IGHV3-15 – Immunoglobulin heavy variable 3-15, Homo sapiens

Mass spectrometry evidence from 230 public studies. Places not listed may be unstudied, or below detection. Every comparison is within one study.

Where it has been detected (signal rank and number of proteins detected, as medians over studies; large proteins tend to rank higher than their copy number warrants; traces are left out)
• follicular fluid	rank 50 of 590 (2 studies, 48 to 53)
• tear fluid	rank 130 of 2700 (6 studies, 52 to 230)
• seroma fluid	rank 37 of 210 (1 study)
• dermal interstitial fluid	rank 180 of 1300 (1 study)
• synovial fluid	rank 120 of 400 (2 studies, 52 to 180)
• drain fluid	rank 230 of 1500 (1 study)
• trigeminal ganglion	rank 300 of 2300 (1 study)
• wound fluid	rank 180 of 750 (1 study)
• bronchoalveolar lavage fluid (Homo sapiens with Severe acute respiratory syndrome coronavirus 2)	rank 180 of 720 (1 study)
• blood serum	rank 130 of 360 (25 studies, middle half 72 to 160)
• gingival crevicular fluid (Homo sapiens with microbial community)	rank 350 of 2500 (1 study)
• amniotic fluid	rank 300 of 1700 (2 studies, 230 to 370)
• sonicate fluid	rank 320 of 1900 (2 studies, 160 to 470)
• blood plasma	rank 140 of 350 (56 studies, middle half 94 to 160)
• cord blood plasma	rank 92 of 150 (1 study)
• colon goblet cells	rank 620 of 6800 (1 study)
• cerebrospinal fluid (Homo sapiens with Streptococcus pneumoniae)	rank 97 of 160 (1 study)
• exhaled breath condensate	rank 130 of 270 (1 study)
• saliva	rank 220 of 780 (8 studies, middle half 72 to 310)
• ocular surface	rank 320 of 1600 (1 study)
• aortic valve	rank 510 of 3800 (1 study)
• cerebrospinal fluid	rank 250 of 860 (17 studies, middle half 200 to 370)
• liver metastasis	rank 720 of 7000 (1 study)
• surgical drain fluid	rank 350 of 1700 (1 study)
• exhaled breath condensate (Homo sapiens with Mycobacterium tuberculosis)	rank 140 of 240 (1 study)
• gingival crevicular fluid	rank 280 of 880 (1 study)
• bronchoalveolar lavage fluid	rank 370 of 1400 (4 studies, 210 to 2900)
• aqueous humor	rank 290 of 740 (6 studies, 86 to 460)
• uterine fluid	rank 520 of 2400 (1 study)
• lymph node perfusate	rank 450 of 1500 (1 study)
• saliva (microbial community with Homo sapiens)	rank 430 of 1100 (1 study)
• upper respiratory tract swabs (Homo sapiens with Severe acute respiratory syndrome coronavirus 2)	rank 450 of 1200 (1 study)
• feces	rank 340 of 610 (1 study)
• blood	rank 360 of 640 (2 studies, 350 to 360)
• urine	rank 650 of 2100 (4 studies, 73 to 1200)
• bile	rank 740 of 2000 (2 studies, 490 to 1000)
• tear fluid and conjunctival cells	rank 550 of 1100 (1 study)
• sputum	rank 870 of 2200 (2 studies, 590 to 1200)
• mitral valve	rank 1100 of 3000 (1 study)
• carotid atherosclerotic plaque	rank 1100 of 3000 (2 studies)
• tumor interstitial fluid	rank 1000 of 2200 (1 study)
• pancreas	rank 1800 of 6400 (1 study)
• distal colon	rank 950 of 1600 (1 study)
• lymph node	rank 1100 of 2000 (1 study)
• skin	rank 1500 of 3400 (7 studies, 650 to 3100)
• metastatic pancreatic ductal adenocarcinoma tumor	rank 2100 of 7000 (1 study)
• proximal colon	rank 1000 of 1600 (1 study)
• pancreatic tumor	rank 1300 of 2600 (3 studies, 750 to 3000)
• colon	rank 2000 of 5600 (2 studies, 720 to 3200)
• skeletal muscle	rank 1500 of 3400 (4 studies, 950 to 2800)
• colorectal tumor	rank 2400 of 8000 (2 studies, 510 to 4200)
• right atrium	rank 1900 of 5200 (1 study)
• left ventricle myocardium	rank 1400 of 2700 (1 study)
• right ventricle myocardium	rank 1400 of 2600 (1 study)
• semen	rank 1200 of 1800 (1 study)
• thoracic aorta	rank 2500 of 6800 (1 study)
• high-grade glioma	rank 2100 of 4600 (1 study)
• carotid artery	rank 1400 of 2200 (1 study)
• fibroblastic foci	rank 1700 of 2700 (1 study)
• hippocampus	rank 2400 of 5300 (1 study)
• head and neck squamous cell carcinoma tumor	rank 3200 of 9200 (1 study)
• lung	rank 3400 of 8800 (3 studies, 2200 to 5700)
• CA1 region of hippocampus	rank 2600 of 5300 (1 study)
• muscle-tendon tissue	rank 2000 of 3000 (1 study)
• lung tumor	rank 3700 of 6800 (2 studies, 2900 to 4400)
• liver	rank 3900 of 6100 (3 studies, 2800 to 4100)
• left ventricle	rank 4400 of 6700 (2 studies, 4300 to 4500)
• ovarian tumor	rank 4900 of 7300 (3 studies, 4200 to 5100)
• melanoma	rank 5100 of 7300 (1 study)
• medulloblastoma	rank 5300 of 7700 (2 studies, 4900 to 5600)
• medulloblastoma tumor	rank 5700 of 8300 (1 study)

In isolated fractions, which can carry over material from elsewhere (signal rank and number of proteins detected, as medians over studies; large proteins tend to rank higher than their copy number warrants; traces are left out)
• blood plasma, extracellular vesicles	rank 90 of 780 (10 studies, middle half 52 to 160)
• pericardial fluid, depleted of abundant proteins	rank 66 of 380 (1 study)
• blood plasma, depleted of abundant proteins	rank 150 of 1600 (6 studies, 58 to 1100)
• blood plasma, extracellular vesicles (Homo sapiens with Leishmania infantum)	rank 74 of 300 (1 study)
• kidney machine perfusate, depleted of abundant proteins	rank 120 of 600 (1 study)
• blood plasma, perchloric acid-soluble fraction	rank 160 of 660 (1 study)
• bone marrow, extracellular vesicles	rank 190 of 950 (1 study)
• cerebrospinal fluid, bead-enriched fraction	rank 250 of 880 (1 study)
• ascites, extracellular vesicles	rank 460 of 2400 (2 studies, 450 to 480)
• urine, extracellular vesicles	rank 630 of 2800 (2 studies, 590 to 660)

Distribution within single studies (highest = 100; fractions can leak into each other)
• fractions of blood plasma: whole 100, extracellular vesicles 47, depleted of abundant proteins 5

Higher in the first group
• serum from infants in a mother-infant cohort; 12 months of age vs 3 months of age: 1.5× (n=22)
• left ventricular myocardium of adult women; non-peripartum cardiomyopathy vs healthy donors: 1.6× (n=4)
• full-thickness skin biopsies from leg wounds of healthy older adults; 7 days after wounding vs 1 day after wounding: 1.5× (n=14)
• urine of people in living kidney transplantation; recipients 4 weeks after transplantation vs donors before transplantation: 1.8× (n=23)
• tissue-engineered human veins; reconditioning with whole blood vs decellularized: 5.5× (n=15)

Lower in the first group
• adrenal gland tissue from children; adrenocortical tumour vs normal adrenal tissue: 1.6× (n=32)

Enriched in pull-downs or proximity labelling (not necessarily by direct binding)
• Strep-Tactin pull-downs from pooled human blood plasma; streptolysin O pull-down vs GFP alone, undiluted plasma: quantified only in SLO undiluted (n=3, technical repeats)
• Strep-Tactin pull-downs from pooled human blood plasma; streptolysin O pull-down vs GFP alone, plasma diluted to 50%: quantified only in SLO 50% (n=3, technical repeats)

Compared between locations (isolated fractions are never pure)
• Homo sapiens blood plasma; extracellular vesicles vs neat plasma: 4.3× higher (n=2, technical repeats)
• Homo sapiens blood serum; IgA1 immune complex fraction vs monomeric IgA1 fraction: 4.7× lower (n=11)
• archival FFPE triple-negative breast cancer tissue, laser-microdissected cellular neighborhoods; immune-enriched vs tumor-enriched cellular neighborhood: 6.8× higher (n=4)
• cortical brain tissue of healthy adult humans; isolated cerebral vessels vs bulk cortical tissue: 11× lower (n=4)
• Homo sapiens; red blood cells vs dermal interstitial fluid: 11× lower (n=5)
• Homo sapiens; subacromial bursa vs supraspinatus tendon: 1.5× lower (n=7)